Macaca mulatta MECP2 (Methyl-CpG-binding protein 2)

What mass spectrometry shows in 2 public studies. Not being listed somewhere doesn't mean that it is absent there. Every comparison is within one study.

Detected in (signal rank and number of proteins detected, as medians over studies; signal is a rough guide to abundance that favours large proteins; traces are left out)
- ovary | #650 of 4400 (1 study)
- fallopian tube | #780 of 6400 (1 study)
- adrenal gland | #1200 of 7100 (1 study)
- pituitary gland | #1300 of 7200 (1 study)
- uterus | #1100 of 4800 (1 study)
- carotid artery | #1100 of 4500 (1 study)
- spleen | #1600 of 6400 (1 study)
- lung | #1700 of 6200 (1 study)
- thyroid gland | #1500 of 5000 (1 study)
- thymus | #1800 of 6800 (1 study)
- facial skin | #1300 of 3400 (1 study)
- supramarginal gyrus | #1800 of 6200 (1 study)
- femoral vein | #1400 of 3300 (1 study)
- aortic arch | #1900 of 4800 (1 study)
- stomach | #2200 of 6600 (1 study)
- duodenum | #2100 of 5900 (1 study)
- superior temporal gyrus | #2100 of 6000 (1 study)
- hypothalamus | #2300 of 6100 (1 study)
- frontal pole | #2600 of 6000 (1 study)
- ileocecum | #2500 of 5300 (1 study)
- heart | #2000 of 3300 (1 study)
- liver | #2500 of 4900 (1 study)
- pancreas | #2600 of 5300 (1 study)
- femoral artery | #2300 of 3500 (1 study)
- cecum | #3200 of 6500 (1 study)
- kidney | #3000 of 5900 (1 study)
- hippocampus | #3200 of 5800 (1 study)
- skin of back | #3400 of 5300 (1 study)

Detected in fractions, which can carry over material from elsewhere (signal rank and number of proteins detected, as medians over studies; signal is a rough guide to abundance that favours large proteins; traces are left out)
- prefrontal cortex, heat-stable fraction | #170 of 1200 (1 study)

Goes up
- elderly (23-27 years) vs juvenile (3 years), in supramarginal gyrus of the brain of female rhesus macaques: 1.5-fold (n=4)